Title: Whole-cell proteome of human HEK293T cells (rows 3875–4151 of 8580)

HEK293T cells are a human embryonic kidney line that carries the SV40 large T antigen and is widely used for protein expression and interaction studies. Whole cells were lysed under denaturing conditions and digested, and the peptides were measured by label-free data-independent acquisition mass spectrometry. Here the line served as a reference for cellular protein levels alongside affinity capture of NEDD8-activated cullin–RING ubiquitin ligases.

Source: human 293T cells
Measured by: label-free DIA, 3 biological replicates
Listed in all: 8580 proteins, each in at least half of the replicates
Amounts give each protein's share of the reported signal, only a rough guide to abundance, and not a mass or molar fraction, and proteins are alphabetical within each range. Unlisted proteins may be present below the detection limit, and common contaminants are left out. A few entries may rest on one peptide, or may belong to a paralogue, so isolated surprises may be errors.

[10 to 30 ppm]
ABHD11 (sn-1-specific diacylglycerol lipase ABHD11) [Q8NFV4]; ABI2 (Abl interactor 2) [Q9NYB9]; ACSL1 (Long-chain-fatty-acid--CoA ligase 1) [P33121]; ADGRE1 (Adhesion G protein-coupled receptor E1) [Q14246]; AFF4 (AF4/FMR2 family member 4) [Q9UHB7]; AHCTF1 (Protein ELYS) [Q8WYP5]; AIRIM (AFG2-interacting ribosome maturation factor) [Q9NX04]; ALDH1A3 (Retinaldehyde dehydrogenase 3) [P47895]; ALG3 (Dol-P-Man:Man(5)GlcNAc(2)-PP-Dol alpha-1,3-mannosyltransferase) [Q92685]; ALG5 (Dolichyl-phosphate beta-glucosyltransferase) [Q9Y673]; AMPH (Amphiphysin) [P49418]; ANAPC2 (Anaphase-promoting complex subunit 2) [Q9UJX6]; ANKRD2 (Ankyrin repeat domain-containing protein 2) [Q9GZV1]; ANXA13 (Annexin A13) [P27216].
AP3M1 (AP-3 complex subunit mu-1) [Q9Y2T2]; APH1A (Gamma-secretase subunit APH-1A) [Q96BI3]; APIP (Methylthioribulose-1-phosphate dehydratase) [Q96GX9]; APOL2 (Apolipoprotein L2) [J3KQL8]; ARFGAP3 (ADP-ribosylation factor GTPase-activating protein 3) [Q9NP61]; ARID1A (AT-rich interactive domain-containing protein 1A) [O14497]; ARID1B (AT-rich interactive domain-containing protein 1B) [Q8NFD5]; ARIH2 (E3 ubiquitin-protein ligase ARIH2) [O95376]; ARRB2 (Beta-arrestin-2) [P32121]; ASDURF (ASNSD1 upstream open reading frame protein) [L0R819]; ATE1 (Arginyl-tRNA--protein transferase 1) [O95260]; ATP11C (Phospholipid-transporting ATPase IG) [Q8NB49]; ATP5MJ (ATP synthase F(0) complex subunit j, mitochondrial) [P56378]; ATP6V1D (V-type proton ATPase subunit D) [Q9Y5K8].
BCKDHB (2-oxoisovalerate dehydrogenase subunit beta, mitochondrial) [P21953]; BDH2 (Dehydrogenase/reductase SDR family member 6) [Q9BUT1]; BET1 (BET1 homolog) [O15155]; BIRC5 (Baculoviral IAP repeat-containing protein 5) [O15392]; BLM (RecQ-like DNA helicase BLM) [P54132]; BPGM (Bisphosphoglycerate mutase) [P07738]; BRK1 (Protein BRICK1) [Q8WUW1]; BSDC1 (BSD domain-containing protein 1) [Q9NW68]; BUD13 (BUD13 homolog) [Q9BRD0]; C15orf39 (Uncharacterized protein C15orf39) [Q6ZRI6]; C15orf40 (UPF0235 protein C15orf40) [Q8WUR7]; C5orf24 (UPF0461 protein C5orf24) [Q7Z6I8]; CAMSAP2 (Calmodulin-regulated spectrin-associated protein 2) [Q08AD1]; CAPN2 (Calpain-2 catalytic subunit) [P17655].
CARS2 (Probable cysteine--tRNA ligase, mitochondrial) [Q9HA77]; CBL (E3 ubiquitin-protein ligase CBL) [P22681]; CBR3 (Carbonyl reductase [NADPH] 3) [O75828]; CCDC51 (Mitochondrial potassium channel) [Q96ER9]; CCNDBP1 (Cyclin-D1-binding protein 1) [O95273]; CD320 (CD320 antigen) [Q9NPF0]; CDK6 (Cyclin-dependent kinase 6) [Q00534]; CDKN2AIP (CDKN2A-interacting protein) [Q9NXV6]; CHAC2 (Glutathione-specific gamma-glutamylcyclotransferase 2) [Q8WUX2]; CHMP1B (Charged multivesicular body protein 1b) [Q7LBR1]; CHMP7 (Charged multivesicular body protein 7) [Q8WUX9]; CHRAC1 (Chromatin accessibility complex protein 1) [Q9NRG0]; CHTF18 (Chromosome transmission fidelity protein 18 homolog) [Q8WVB6]; COG2 (Conserved oligomeric Golgi complex subunit 2) [Q14746].
COG5 (Conserved oligomeric Golgi complex subunit 5) [Q9UP83]; CRELD2 (Protein disulfide isomerase CRELD2) [Q6UXH1]; CTDSPL2 (CTD small phosphatase-like protein 2) [Q05D32]; CTSA (Lysosomal protective protein) [P10619]; CUEDC2 (CUE domain-containing protein 2) [Q9H467]; DAXX (Death domain-associated protein 6) [Q9UER7]; DCAKD (Dephospho-CoA kinase domain-containing protein) [Q8WVC6]; DDB2 (DNA damage-binding protein 2) [Q92466]; DDX55 (ATP-dependent RNA helicase DDX55) [Q8NHQ9]; DHPS (Deoxyhypusine synthase) [P49366]; DHX33 (ATP-dependent RNA helicase DHX33) [Q9H6R0]; DICER1 (Endoribonuclease Dicer) [Q9UPY3]; DIP2B (Disco-interacting protein 2 homolog B) [Q9P265]; DLG3 (Disks large homolog 3) [Q92796].
DPH2 (2-(3-amino-3-carboxypropyl)histidine synthase subunit 2) [Q9BQC3]; DTL (Denticleless protein homolog) [Q9NZJ0]; DUSP11 (RNA/RNP complex-1-interacting phosphatase) [O75319]; EDRF1 (Erythroid differentiation-related factor 1) [Q3B7T1]; EFL1 (Elongation factor-like GTPase 1) [Q7Z2Z2]; EHMT1 (Histone-lysine N-methyltransferase EHMT1) [Q9H9B1]; EIF1AX (Eukaryotic translation initiation factor 1A, X-chromosomal) [P47813]; ELF2 (ETS-related transcription factor Elf-2) [Q15723]; ELOA (Elongin-A) [Q14241]; ELP3 (Elongator complex protein 3) [Q9H9T3]; ELP6 (Elongator complex protein 6) [Q0PNE2]; ENPP4 (Bis(5'-adenosyl)-triphosphatase ENPP4) [Q9Y6X5]; ERC1 (ELKS/Rab6-interacting/CAST family member 1) [Q8IUD2]; ERCC3 (General transcription and DNA repair factor IIH helicase/translocase subunit XPB) [P19447].
ERGIC3 (Endoplasmic reticulum-Golgi intermediate compartment protein 3) [Q9Y282]; ETHE1 (Persulfide dioxygenase ETHE1, mitochondrial) [O95571]; EZH2 (Histone-lysine N-methyltransferase EZH2) [Q15910]; FAHD1 (Oxaloacetate tautomerase FAHD1, mitochondrial) [Q6P587]; FAIM (Fas apoptotic inhibitory molecule 1) [Q9NVQ4]; FAM9C/FAM9B (Protein FAM9C) [Q8IZT9]; FARP2 (FERM, ARHGEF and pleckstrin domain-containing protein 2) [H7C3M7]; FOXRED1 (FAD-dependent oxidoreductase domain-containing protein 1) [Q96CU9]; GAA (Lysosomal alpha-glucosidase) [P10253]; GALNS (N-acetylgalactosamine-6-sulfatase) [P34059]; GALNT1 (Polypeptide N-acetylgalactosaminyltransferase 1) [Q10472]; GALNT7 (N-acetylgalactosaminyltransferase 7) [Q86SF2]; GCDH (Glutaryl-CoA dehydrogenase, mitochondrial) [Q92947]; GDPD1 (Lysophospholipase D GDPD1) [Q8N9F7].
GGA3 (ADP-ribosylation factor-binding protein GGA3) [Q9NZ52]; GNA11 (Guanine nucleotide-binding protein subunit alpha-11) [P29992]; GNAI2 (Guanine nucleotide-binding protein G(i) subunit alpha-2) [P04899]; GNG12 (Guanine nucleotide-binding protein G(I)/G(S)/G(O) subunit gamma-12) [Q9UBI6]; GOLT1B (Vesicle transport protein GOT1B) [Q9Y3E0]; GPATCH11 (G patch domain-containing protein 11) [Q8N954]; GPT2 (Alanine aminotransferase 2) [Q8TD30]; GTF2A2 (Transcription initiation factor IIA subunit 2) [P52657]; GTF2E2 (Transcription initiation factor IIE subunit beta) [P29084]; H1-3 (Histone H1.3) [P16402]; HERC4 (Probable E3 ubiquitin-protein ligase HERC4) [Q5GLZ8]; HOXD13 (Homeobox protein Hox-D13) [P35453]; HSCB (Iron-sulfur cluster co-chaperone protein HscB) [Q8IWL3]; HSPA13 (Heat shock 70 kDa protein 13) [P48723].
HTRA2 (Serine protease HTRA2, mitochondrial) [O43464]; IKBIP (Inhibitor of nuclear factor kappa-B kinase-interacting protein) [Q70UQ0]; IKBKG (NF-kappa-B essential modulator) [Q9Y6K9]; ILK (Scaffold protein ILK) [Q13418]; INTS7 (Integrator complex subunit 7) [Q9NVH2]; ITGA6 (Integrin alpha-6) [P23229]; ITGAE (Integrin alpha-E) [P38570]; KIAA2013 (Uncharacterized protein KIAA2013) [Q8IYS2]; KIDINS220 (Kinase D-interacting substrate of 220 kDa) [Q9ULH0]; KIF21A (Kinesin-like protein KIF21A) [Q7Z4S6]; KIF4A (Chromosome-associated kinesin KIF4A) [O95239]; KIF7 (Kinesin-like protein KIF7) [Q2M1P5]; KLC4 (Kinesin light chain 4) [Q9NSK0]; KLF16 (Krueppel-like factor 16) [Q9BXK1].
KNSTRN (Small kinetochore-associated protein) [Q9Y448]; L3HYPDH (Trans-3-hydroxy-L-proline dehydratase) [Q96EM0]; LAMB1 (Laminin subunit beta-1) [P07942]; LCMT1 (Leucine carboxyl methyltransferase 1) [Q9UIC8]; LDLR (Low-density lipoprotein receptor) [P01130]; LEMD3 (Inner nuclear membrane protein Man1) [Q9Y2U8]; LIPA (Lysosomal acid lipase/cholesteryl ester hydrolase) [P38571]; LPXN (Leupaxin) [O60711]; LRRK1 (Leucine-rich repeat serine/threonine-protein kinase 1) [Q38SD2]; MAGED1 (Melanoma-associated antigen D1) [Q9Y5V3]; MAIP1 (m-AAA protease-interacting protein 1, mitochondrial) [Q8WWC4]; MAML1 (Mastermind-like protein 1) [Q92585]; MAPKAPK2 (MAP kinase-activated protein kinase 2) [P49137]; MARCHF5 (E3 ubiquitin-protein ligase MARCHF5) [Q9NX47].
MCM3AP (Germinal-center associated nuclear protein) [O60318]; MEAK7 (MTOR-associated protein MEAK7) [Q6P9B6]; MED1 (Mediator of RNA polymerase II transcription subunit 1) [Q15648]; MED13 (Mediator of RNA polymerase II transcription subunit 13) [Q9UHV7]; MED18 (Mediator of RNA polymerase II transcription subunit 18) [Q9BUE0]; MED20 (Mediator of RNA polymerase II transcription subunit 20) [Q9H944]; MEIS1 (Homeobox protein Meis1) [O00470]; MFGE8 (Lactadherin) [Q08431]; MFSD1 (Lysosomal dipeptide transporter MFSD1) [Q9H3U5]; MGAT2 (Alpha-1,6-mannosyl-glycoprotein 2-beta-N-acetylglucosaminyltransferase) [Q10469]; MGST2 (Microsomal glutathione S-transferase 2) [Q99735]; MIS12 (Protein MIS12 homolog) [Q9H081]; MMACHC (Cyanocobalamin reductase / alkylcobalamin dealkylase) [Q9Y4U1]; MMUT (Methylmalonyl-CoA mutase, mitochondrial) [P22033].
MPC1 (Mitochondrial pyruvate carrier 1) [Q9Y5U8]; MRPL21 (Large ribosomal subunit protein bL21m) [Q7Z2W9]; MRPL27 (Large ribosomal subunit protein bL27m) [Q9P0M9]; MRPL30 (Large ribosomal subunit protein uL30m) [Q8TCC3]; MTMR1 (Phosphatidylinositol-3-phosphate phosphatase MTMR1) [Q13613]; MYO1C (Unconventional myosin-Ic) [O00159]; NAA35 (N-alpha-acetyltransferase 35, NatC auxiliary subunit) [Q5VZE5]; NCBP2 (Nuclear cap-binding protein subunit 2) [P52298]; NCS1 (Neuronal calcium sensor 1) [P62166]; NDUFAF7 (Protein arginine methyltransferase NDUFAF7, mitochondrial) [Q7L592]; NDUFB1 (NADH dehydrogenase [ubiquinone] 1 beta subcomplex subunit 1) [O75438]; NEB (Nebulin) [H7C2D0]; NEMF (Ribosome quality control complex subunit NEMF) [O60524]; NLRX1 (NLR family member X1) [Q86UT6].
NOMO1 (BOS complex subunit NOMO1) [Q15155]; NR2F1 (COUP transcription factor 1) [P10589]; NRAS (GTPase NRas) [P01111]; NSL1 (Kinetochore-associated protein NSL1 homolog) [Q96IY1]; NSMCE3 (Non-structural maintenance of chromosomes element 3 homolog) [Q96MG7]; NUDT2 (Bis(5'-nucleosyl)-tetraphosphatase [asymmetrical]) [P50583]; PAAF1 (Proteasomal ATPase-associated factor 1) [Q9BRP4]; PACC1 (Proton-activated chloride channel) [Q9H813]; PANK4 (4'-phosphopantetheine phosphatase) [Q9NVE7]; PARVB (Beta-parvin) [Q9HBI1]; PCCB (Propionyl-CoA carboxylase beta chain, mitochondrial) [P05166]; PCID2 (PCI domain-containing protein 2) [Q5JVF3]; PCYT2 (Ethanolamine-phosphate cytidylyltransferase) [Q99447]; PDCD2 (Programmed cell death protein 2) [Q16342].
PEX5 (Peroxisomal targeting signal 1 receptor) [P50542]; PIGK (GPI-anchor transamidase) [Q92643]; PIGS (GPI-anchor transamidase component PIGS) [Q96S52]; PIK3C2A (Phosphatidylinositol 4-phosphate 3-kinase C2 domain-containing subunit alpha) [O00443]; PIP4K2A (Phosphatidylinositol 5-phosphate 4-kinase type-2 alpha) [P48426]; PITPNM1 (Membrane-associated phosphatidylinositol transfer protein 1) [O00562]; PLOD2 (Procollagen-lysine,2-oxoglutarate 5-dioxygenase 2) [O00469]; PML (Protein PML) [P29590]; POC5 (Centrosomal protein POC5) [Q8NA72]; POLB (DNA polymerase beta) [P06746]; POMP (Proteasome maturation protein) [Q9Y244]; PPIL2 (RING-type E3 ubiquitin-protein ligase PPIL2) [Q13356]; PPM1A (Protein phosphatase 1A) [P35813]; PPM1B (Protein phosphatase 1B) [O75688].
PPP4R1 (Serine/threonine-protein phosphatase 4 regulatory subunit 1) [Q8TF05]; PPP4R3A (Serine/threonine-protein phosphatase 4 regulatory subunit 3A) [Q6IN85]; PRKCI (Protein kinase C iota type) [P41743]; PRTFDC1 (Phosphoribosyltransferase domain-containing protein 1) [Q9NRG1]; PRXL2A (Peroxiredoxin-like 2A) [Q9BRX8]; PSMD5 (26S proteasome non-ATPase regulatory subunit 5) [Q16401]; PTGR3 (Prostaglandin reductase 3) [Q8N4Q0]; PTK7 (Inactive tyrosine-protein kinase 7) [Q13308]; RAB5B (Ras-related protein Rab-5B) [P61020]; RABAC1 (Prenylated Rab acceptor protein 1) [Q9UI14]; RABGGTA (Geranylgeranyl transferase type-2 subunit alpha) [Q92696]; RBIS (Ribosomal biogenesis factor) [Q8N0T1]; RBM33 (RNA-binding protein 33) [Q96EV2]; RCC1L (RCC1-like G exchanging factor-like protein) [Q96I51].
RCOR1 (REST corepressor 1) [Q9UKL0]; RETREG3 (Reticulophagy regulator 3) [Q86VR2]; REXO4 (RNA exonuclease 4) [Q9GZR2]; RGS10 (Regulator of G-protein signaling 10) [O43665]; RICTOR (Rapamycin-insensitive companion of mTOR) [Q6R327]; RIPK1 (Receptor-interacting serine/threonine-protein kinase 1) [Q13546]; RNMT (mRNA cap guanine-N(7) methyltransferase) [O43148]; RPIA (Ribose-5-phosphate isomerase) [P49247]; RPL39/RPL39P5 (Large ribosomal subunit protein eL39) [P62891]; RRAS2 (Ras-related protein R-Ras2) [P62070]; RWDD1 (RWD domain-containing protein 1) [Q9H446]; SAMD4B (Protein Smaug homolog 2) [Q5PRF9]; SCRN2 (Secernin-2) [Q96FV2]; SELENOK (Selenoprotein K) [Q9Y6D0].
SFT2D2 (Vesicle transport protein SFT2B) [O95562]; SFXN4 (Sideroflexin-4) [Q6P4A7]; SH2B3 (SH2B adapter protein 3) [Q9UQQ2]; SIRT2 (NAD-dependent protein deacetylase sirtuin-2) [Q8IXJ6]; SKIC3 (Superkiller complex protein 3) [Q6PGP7]; SLC20A1 (Sodium-dependent phosphate transporter 1) [Q8WUM9]; SLC38A9 (Neutral amino acid transporter 9) [Q8NBW4]; SLC39A6 (Zinc transporter ZIP6) [Q13433]; SMAP1 (Stromal membrane-associated protein 1) [Q8IYB5]; SMG8 (Nonsense-mediated mRNA decay factor SMG8) [Q8ND04]; SNX4 (Sorting nexin-4) [O95219]; SORBS3 (Vinexin) [O60504]; SPAG7 (Sperm-associated antigen 7) [O75391]; SPECC1L (Cytospin-A) [Q69YQ0].
SQLE (Squalene monooxygenase) [Q14534]; STAG1 (Cohesin subunit SA-1) [Q8WVM7]; SYF2 (Pre-mRNA-splicing factor SYF2) [O95926]; TAF4 (Transcription initiation factor TFIID subunit 4) [O00268]; TAOK1 (Serine/threonine-protein kinase TAO1) [Q7L7X3]; TARBP1 (tRNA (guanosine(18)-2'-O)-methyltransferase TARBP1) [Q13395]; TBL1XR1 (F-box-like/WD repeat-containing protein TBL1XR1) [Q9BZK7]; THOC7 (THO complex subunit 7) [Q6I9Y2]; TICAM2/TMED7 (TIR domain-containing adapter molecule 2) [Q86XR7]; TLCD1 (TLC domain-containing protein 1) [Q96CP7]; TMEM115 (Transmembrane protein 115) [Q12893]; TMEM160 (Transmembrane protein 160) [Q9NX00]; TMEM38B (Trimeric intracellular cation channel type B) [Q9NVV0]; TMEM70 (Transmembrane protein 70, mitochondrial) [Q9BUB7].
TRAM1 (Translocating chain-associated membrane protein 1) [Q15629]; TRAPPC12 (Trafficking protein particle complex subunit 12) [Q8WVT3]; TRAPPC2L (Trafficking protein particle complex subunit 2-like protein) [Q9UL33]; TRAPPC8 (Trafficking protein particle complex subunit 8) [Q9Y2L5]; TRIM26 (Tripartite motif-containing protein 26) [Q12899]; UBE2G1 (Ubiquitin-conjugating enzyme E2 G1) [P62253]; UBR2 (E3 ubiquitin-protein ligase UBR2) [Q8IWV8]; UHRF2 (E3 ubiquitin-protein ligase UHRF2) [Q96PU4]; USP36 (Ubiquitin carboxyl-terminal hydrolase 36) [Q9P275]; UXT (Protein UXT) [Q9UBK9]; VIRMA (Protein virilizer homolog) [Q69YN4]; VPS28 (Vacuolar protein sorting-associated protein 28 homolog) [Q9UK41]; VPS36 (Vacuolar protein-sorting-associated protein 36) [Q86VN1]; VTI1B (Vesicle transport through interaction with t-SNAREs homolog 1B) [Q9UEU0].
WARS2 (Tryptophan--tRNA ligase, mitochondrial) [Q9UGM6]; ZBTB8OS (Protein archease) [Q8IWT0]; ZC3H7A (Zinc finger CCCH domain-containing protein 7A) [Q8IWR0]; ZFAND6 (AN1-type zinc finger protein 6) [Q6FIF0]; ZFYVE16 (Zinc finger FYVE domain-containing protein 16) [Q7Z3T8]; ZGPAT (Zinc finger CCCH-type with G patch domain-containing protein) [Q8N5A5]; ZMYM4 (Zinc finger MYM-type protein 4) [Q5VZL5]; ZNF24 (Zinc finger protein 24) [P17028]; ZNF330 (Zinc finger protein 330) [Q9Y3S2]; ZNF503 (Zinc finger protein 503) [Q96F45]; ZNHIT3 (Zinc finger HIT domain-containing protein 3) [Q15649].